Drosophila melanogaster CG4598 (CG4598, isoform A) [Q9VL68]

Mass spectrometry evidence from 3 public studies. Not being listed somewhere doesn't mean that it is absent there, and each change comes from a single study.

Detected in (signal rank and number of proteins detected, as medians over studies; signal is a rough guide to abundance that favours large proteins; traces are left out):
* S2R+ cells: no. 610 of 4200 (1 study)
* whole body: no. 970 of 3100 (1 study)

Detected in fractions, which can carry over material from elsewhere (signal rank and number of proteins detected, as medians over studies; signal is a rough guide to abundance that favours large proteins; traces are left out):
* S2 cells, lipid droplets: no. 600 of 4100 (1 study)